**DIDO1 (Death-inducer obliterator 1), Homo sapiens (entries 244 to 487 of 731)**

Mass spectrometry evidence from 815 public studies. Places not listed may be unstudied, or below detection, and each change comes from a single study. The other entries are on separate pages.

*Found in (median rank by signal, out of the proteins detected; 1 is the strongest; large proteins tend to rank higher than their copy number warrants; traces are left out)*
iPSC-derived macrophages — no. 2200 of 7200 (2 studies, 2100 to 2400)
OV231 cells — no. 2200 of 7200 (1 study)
hTERT RPE-1 cells — no. 2300 of 7800 (2 studies, 920 to 3700)
HCT116 cells — no. 2000 of 6000 (25 studies, middle half 1700 to 2500)
lymphoma cell lines — no. 2500 of 9100 (1 study)
MCF10A cells — no. 2200 of 6800 (6 studies, 680 to 3500)
HBLAK cells — no. 1300 of 2400 (1 study)
Kasumi-1 cells — no. 1800 of 4500 (3 studies, 940 to 1900)
pancreatic duct-like organoids — no. 1900 of 5200 (2 studies, 1800 to 2000)
LS1034 cells — no. 2400 of 7900 (1 study)
CD3+ T cells — no. 1500 of 3100 (1 study)
conventional CD4+ T cells — no. 1500 of 3000 (1 study)
breast tumor — no. 1900 of 4900 (3 studies, 1100 to 3300)
451Lu cells — no. 1700 of 4000 (1 study)
OVSAHO cells — no. 1900 of 5000 (1 study)
DU145 cells — no. 2100 of 6200 (2 studies, 1900 to 2400)
PeTa cells — no. 1600 of 3700 (1 study)
iPSC-derived astrocytes (Homo sapiens with JC polyomavirus) — no. 2400 of 7600 (1 study)
EA.hy926 cells — no. 2400 of 7900 (2 studies)
DAOY cells — no. 2300 of 7000 (1 study)
KM12SM cells — no. 2200 of 6700 (1 study)
OCI-AML2 cells — no. 2000 of 5200 (2 studies, 1600 to 2400)
JeKo-1 cells — no. 2000 of 5500 (1 study)
SK-OV-3 cells — no. 1800 of 4400 (4 studies, 1300 to 2500)
HEK293T cells — no. 2100 of 5800 (34 studies, middle half 1100 to 2700)
MEG-01 cells — no. 2400 of 7300 (2 studies, 900 to 3800)
C-28/I2 cells — no. 1700 of 3800 (1 study)
MFM223 and MDA-MB-231 cells — no. 2300 of 6900 (1 study)
stem cell-derived cerebral organoids — no. 2100 of 5600 (1 study)
pleura — no. 2100 of 5500 (1 study)
SK-MEL-147 cells — no. 2500 of 8000 (1 study)
LX-2 cells — no. 2400 of 7300 (2 studies, 2200 to 2600)
WM-266-4 cells — no. 1400 of 2500 (1 study)
peripheral blood leukocytes — no. 1800 of 4100 (1 study)
ML-2 cells — no. 2200 of 5800 (1 study)
ALL-SIL cells — no. 1600 of 3300 (1 study)
HPB-ALL cells — no. 1600 of 3200 (1 study)
DKFZ-BT40 cells — no. 2100 of 5600 (1 study)
LP-1 cells — no. 2600 of 8100 (1 study)
Ramos cells — no. 2100 of 5500 (4 studies, 260 to 2700)
valve interstitial cells — no. 2500 of 7600 (1 study)
T2 cells — no. 2000 of 4700 (1 study)
GSC456 glioblastoma stem cells — no. 2400 of 7000 (1 study)
cortical plate — no. 1500 of 2600 (1 study)
pericytes — no. 2300 of 6500 (1 study)
AGS cells — no. 2100 of 5300 (3 studies, 1900 to 2900)
NCI-H292 cells — no. 2300 of 6000 (1 study)
HEL92.1.7 cells — no. 2200 of 5800 (1 study)
low-grade serous ovarian carcinoma cell lines — no. 2200 of 5500 (1 study)
KM12C cells — no. 2400 of 6800 (1 study)
SET-2 cells — no. 2300 of 5900 (1 study)
UT-7 cells — no. 2300 of 5900 (1 study)
iPSC-derived retinal pigment epithelium — no. 2600 of 7600 (1 study)
thymus — no. 1600 of 3100 (1 study)
DLD-1 cells — no. 2400 of 6600 (5 studies, 1600 to 3100)
OVCAR-3 cells — no. 2800 of 8700 (2 studies, 2100 to 3400)
MIA PaCa-2 cells — no. 2300 of 6100 (7 studies, 1000 to 3400)
Huh1 cells — no. 2300 of 5900 (2 studies, 1100 to 3500)
nasal mucosa — no. 1900 of 4000 (1 study)
BLM cells — no. 2600 of 7700 (1 study)
MV4-11 cells — no. 2400 of 6300 (6 studies, 1400 to 3000)
BE(2)-C cells — no. 2200 of 5400 (2 studies, 1900 to 2600)
HFFF-TERT fibroblasts (Homo sapiens with human cytomegalovirus) — no. 2300 of 5800 (1 study)
WaGa cells (Homo sapiens with Merkel cell polyomavirus) — no. 1900 of 4200 (1 study)
ventricular zone — no. 1500 of 2600 (1 study)
umbilical vein endothelial cells — no. 2300 of 5900 (2 studies, 990 to 3600)
HD-MB03 cells — no. 2000 of 4300 (2 studies, 1800 to 2200)
iPSC-derived podocytes — no. 1800 of 3400 (1 study)
HSC-6 cells — no. 1700 of 3200 (1 study)
PEO1 cells — no. 2400 of 6300 (1 study)
differentiated neurons — no. 1700 of 3200 (1 study)
PNT1A cells — no. 2200 of 5300 (1 study)
epithelial cells — no. 1600 of 2900 (1 study)
lung adenocarcinoma cells — no. 2600 of 7100 (2 studies, 1300 to 3800)
HAP1 cells — no. 2600 of 7100 (10 studies, middle half 1600 to 2900)
pancreatic cancer cell lines — no. 1800 of 3500 (1 study)
OCI-AML3 cells — no. 2000 of 4300 (3 studies, 1600 to 2500)
RMG-1 cells — no. 1500 of 2500 (1 study)
HepG2 cells — no. 2500 of 6400 (18 studies, middle half 2000 to 3200)
choroid plexus organoids — no. 2500 of 6300 (1 study)
iPSC-derived neurons — no. 2600 of 6800 (6 studies, 1500 to 4400)
pancreatic cancer cells — no. 2500 of 6300 (3 studies, 890 to 3400)
differentiated neural progenitor cells — no. 2400 of 5900 (1 study)
A375R cells — no. 2400 of 5600 (1 study)
ES-2 cells — no. 2200 of 4800 (1 study)
articular chondrocytes — no. 2700 of 7200 (1 study)
Caco-2 cells — no. 2300 of 5200 (5 studies, 250 to 3000)
neutrophils — no. 1600 of 2700 (2 studies, 1600 to 1700)
hepatocytes — no. 2300 of 5200 (1 study)
PC-3 cells — no. 2500 of 6400 (9 studies, middle half 2200 to 3000)
ERα-CALUX cells — no. 2200 of 4700 (1 study)
iPS cells — no. 2700 of 7100 (2 studies)
143B cells — no. 2200 of 4500 (1 study)
LN-229 cells — no. 1700 of 2900 (1 study)
OV81.2 cells — no. 2700 of 7200 (1 study)
iPSC-derived endothelial cells — no. 2600 of 6700 (1 study)
SW1463 cells — no. 3000 of 8600 (1 study)
liver — no. 2400 of 5300 (5 studies, 380 to 3200)
A431 cells — no. 2900 of 8000 (2 studies, 1900 to 3900)
lung — no. 3100 of 8800 (3 studies, 2000 to 4000)
T cells — no. 2300 of 4800 (4 studies, 1500 to 2800)
glioblastoma stem cells — no. 1600 of 2500 (1 study)
SK-N-BE(2) cells — no. 2600 of 6600 (2 studies, 1500 to 3800)
H4 cells — no. 2300 of 5100 (1 study)
Jurkat cells — no. 2600 of 6500 (15 studies, middle half 1900 to 3300)
breast cell lines — no. 1600 of 2300 (1 study)
A549-ACE2 cells — no. 2500 of 5700 (3 studies, 510 to 2900)
CCRF-CEM cells — no. 2000 of 3600 (1 study)
skin fibroblasts — no. 2200 of 4400 (5 studies, 910 to 3300)
HBEC3-KT cells — no. 2300 of 4600 (1 study)
MO3.13 cells — no. 1900 of 3200 (1 study)
Ewing sarcoma cells — no. 2800 of 7300 (1 study)
THP-1 cells (Homo sapiens with Semliki Forest virus) — no. 2300 of 4900 (1 study)
MRC-5 cells — no. 2600 of 5900 (1 study)
H4 neuroglioma cells — no. 2000 of 3500 (1 study)
MRC-5 cells (Homo sapiens with Simian adenovirus Y25 with Severe acute respiratory syndrome coronavirus 2) — no. 2600 of 5900 (1 study)
BJ-5ta cells — no. 2700 of 6400 (1 study)
cholangiocytes — no. 2900 of 7500 (1 study)
LS174T cells — no. 2300 of 4700 (2 studies, 2000 to 2600)
HL-60 cells — no. 2500 of 5500 (4 studies, 570 to 2600)
IMR-32 cells — no. 1900 of 3200 (1 study)
H441 cells — no. 3000 of 7700 (2 studies, 2900 to 3100)
RPTEC/TERT1 cells — no. 2200 of 4000 (1 study)
H9 embryonic stem cells — no. 2300 of 4600 (1 study)
hESC-derived organoids — no. 2900 of 7200 (1 study)
KURAMOCHI cells — no. 2500 of 5100 (1 study)
PC-3 and PC-3M cells — no. 1800 of 2600 (1 study)
A549-ACE2 cells (Homo sapiens with Severe acute respiratory syndrome-related coronavirus) — no. 2600 of 5700 (1 study)
dermal fibroblasts — no. 2700 of 6200 (4 studies, 2400 to 3500)
A549-ACE2 cells (Homo sapiens with Severe acute respiratory syndrome coronavirus 2) — no. 2600 of 5700 (3 studies, 520 to 2800)
ChiPS4 cells — no. 2200 of 3900 (1 study)
induced regulatory T cells — no. 2100 of 3500 (1 study)
K562 cells — no. 2800 of 6200 (19 studies, middle half 1900 to 3400)
NIH:OVCAR-3 cells — no. 2500 of 4900 (1 study)
UPMD2 cells — no. 2000 of 3200 (1 study)
NCI-H2030 cells — no. 2600 of 5600 (2 studies, 2600 to 2700)
SK-MEL-2 cells — no. 2800 of 6600 (1 study)
UM-UC-3 cells — no. 2500 of 5200 (1 study)
metastatic pancreatic ductal adenocarcinoma tumor — no. 2900 of 7000 (1 study)
tumor pericytes — no. 2600 of 5600 (1 study)
2-cell embryo — no. 2800 of 6100 (1 study)
cortical organoids — no. 2500 of 4800 (1 study)
iPSC-derived cardiomyocytes — no. 2800 of 6400 (4 studies, 1600 to 3400)
HEL cells — no. 2600 of 5500 (1 study)
CuFi-5 cells — no. 2200 of 3700 (1 study)
WPMY-1 cells — no. 2000 of 3100 (1 study)
keratinocytes — no. 2400 of 4600 (2 studies, 2000 to 2900)
AMO-1 cells — no. 2300 of 3900 (2 studies, 1100 to 3500)
SK-N-SH cells (Homo sapiens with Severe acute respiratory syndrome coronavirus 2) — no. 2500 of 4600 (1 study)
neurons — no. 2700 of 5800 (1 study)
retinal pigment epithelium — no. 3100 of 7100 (1 study)
A431/CCKBR cells — no. 2200 of 3500 (1 study)
chronic lymphocytic leukemia cells — no. 2300 of 4000 (2 studies, 2100 to 2500)
liver spheroids — no. 2800 of 5900 (1 study)
astrocytes (Homo sapiens with Human immunodeficiency virus 1 with Severe acute respiratory syndrome coronavirus 2) — no. 2700 of 5600 (1 study)
Panc-1 cells — no. 3000 of 6600 (5 studies, 1300 to 3900)
SQ20B cells — no. 2100 of 3200 (1 study)
92-1 cells — no. 2000 of 2900 (1 study)
glioma stem cells — no. 3100 of 7000 (3 studies, 2400 to 3400)
HSB-2 cells — no. 2100 of 3300 (1 study)
HFF-1 cells — no. 3100 of 7200 (2 studies, 2700 to 3500)
CaOV3 cells — no. 2600 of 5000 (1 study)
activated CD4+ T cells — no. 2200 of 3400 (1 study)
ovarian carcinoma — no. 2500 of 4400 (1 study)
iPSC-derived microglia — no. 3000 of 6700 (2 studies, 1600 to 4500)
double-positive cells — no. 2800 of 5800 (1 study)
colon cancer cells — no. 2900 of 6100 (1 study)
JHOC-5 cells — no. 3100 of 6900 (2 studies, 2800 to 3400)
AC16 cells (Homo sapiens with Severe acute respiratory syndrome coronavirus 2) — no. 2500 of 4400 (1 study)
H460 cells — no. 2600 of 4800 (2 studies, 1200 to 4000)
NCI-H1975 cells — no. 2800 of 5500 (2 studies, 2000 to 3500)
LUHMES cells — no. 2600 of 4700 (2 studies, 2100 to 3100)
SaOS-2 cells — no. 3200 of 7000 (1 study)
KARPAS-45 cells — no. 2200 of 3400 (1 study)
breast — no. 3100 of 6600 (2 studies, 1300 to 4800)
AML cells — no. 2900 of 5800 (4 studies, 780 to 3000)
MKL-1 cells (Homo sapiens with Merkel cell polyomavirus) — no. 2400 of 3900 (1 study)
lung tumor — no. 2900 of 5900 (2 studies, 2600 to 3200)
pluripotent stem cell-derived neurons — no. 2400 of 4100 (1 study)
granulosa cells — no. 2900 of 5700 (1 study)
HUVEC-CS cells — no. 2900 of 5900 (1 study)
iPSC-derived cardiac cells — no. 3200 of 6800 (1 study)
OMM2.5 cells — no. 2200 of 3400 (1 study)
mobilized peripheral blood CD34+ cells — no. 3500 of 8300 (1 study)
A2780 cells — no. 3300 of 7300 (3 studies, 2400 to 4500)
colon organoids — no. 3300 of 7500 (1 study)
cerebral organoids — no. 3100 of 6500 (6 studies, 2300 to 3500)
astrocytes (Homo sapiens with Severe acute respiratory syndrome coronavirus 2) — no. 2900 of 5600 (1 study)
pluripotent stem cells — no. 2900 of 5600 (1 study)
leukemic stem/progenitor cells — no. 3400 of 7800 (1 study)
HUVEC — no. 3400 of 7500 (4 studies, 2600 to 4000)
SUP-T1 cells — no. 2200 of 3100 (1 study)
germinal vesicle oocytes — no. 3000 of 6000 (1 study)
HEK293 Flp-In cells — no. 3600 of 8400 (1 study)
QBI-293 cells — no. 3300 of 7000 (1 study)
induced hepatocytes — no. 3000 of 5900 (1 study)
HPAF-II cells — no. 2800 of 4900 (1 study)
HFF-1 cells (Homo sapiens with Human betaherpesvirus 5) — no. 2800 of 5100 (1 study)
pancreas — no. 2900 of 5400 (2 studies, 2800 to 3000)
diffuse intrinsic pontine glioma cells — no. 2300 of 3300 (1 study)
LPS141 cells — no. 3200 of 6600 (1 study)
bone marrow stromal stem cells — no. 2400 of 3700 (1 study)
Capan-2 cells — no. 2800 of 4900 (1 study)
pancreatic tumor — no. 3700 of 8200 (2 studies, 3200 to 4100)
cancer-associated fibroblasts — no. 3300 of 6700 (2 studies, 1900 to 4700)
intermediate monocytes — no. 2600 of 4100 (1 study)
SK-MEL-239 cells — no. 2800 of 4700 (1 study)
prostate cancer organoids — no. 3400 of 7100 (1 study)
mesangial cells — no. 3400 of 6800 (1 study)
liver sinusoidal endothelial cells — no. 3400 of 6800 (1 study)
liver metastasis — no. 3400 of 7000 (1 study)
skin-derived mast cells — no. 2600 of 4100 (1 study)
colorectal tumor — no. 3700 of 8000 (2 studies, 3300 to 4100)
Burkitt lymphoma tumor — no. 2900 of 4900 (1 study)
heart left ventricle — no. 3000 of 5300 (2 studies, 1300 to 4700)
astrocytes — no. 3100 of 5600 (1 study)
RCC4 cells — no. 3300 of 6300 (1 study)
neuroblastoma cells — no. 2600 of 3800 (1 study)
cardiac organoids — no. 3100 of 5200 (2 studies, 1600 to 4500)
HMy2.C1R cells — no. 3700 of 7700 (1 study)
esophagus — no. 3300 of 5900 (2 studies)
AC16 cells — no. 3500 of 6500 (2 studies, 3300 to 3600)
N/TERT keratinocytes — no. 3000 of 4700 (1 study)
HEK293A cells — no. 2900 of 4400 (1 study)
iPSC-derived astrocytes — no. 3600 of 6800 (4 studies, 2000 to 3900)
telencephalic organoids — no. 3400 of 5900 (1 study)
iPSC-derived cardiomyocyte differentiation culture — no. 2900 of 4400 (1 study)
pancreatic islets — no. 3200 of 5200 (2 studies, 2400 to 3900)
colon — no. 3300 of 5600 (2 studies, 3000 to 3600)
brain endothelial cells — no. 4100 of 8500 (1 study)
A1847 cells — no. 3000 of 4400 (1 study)
adrenal gland — no. 3700 of 6900 (2 studies, 3100 to 4300)
blood neutrophils — no. 3200 of 5000 (1 study)
aortic endothelial cells — no. 4200 of 8600 (1 study)
OKF6/TERT1 cells — no. 2900 of 4100 (1 study)
lung endothelial cells — no. 4200 of 8500 (1 study)
BT40 cells — no. 3100 of 4600 (1 study)
endothelial colony forming cells — no. 4100 of 8300 (1 study)
VL-17A cells — no. 3500 of 6100 (1 study)
ovarian tumor — no. 3900 of 7300 (3 studies, 1800 to 4000)
kidney endothelial cells — no. 4200 of 8500 (1 study)
SNU-387 cells — no. 3600 of 6300 (2 studies, 3300 to 3900)
skin tumor — no. 3700 of 6500 (1 study)
placenta barrier model — no. 3900 of 7000 (1 study)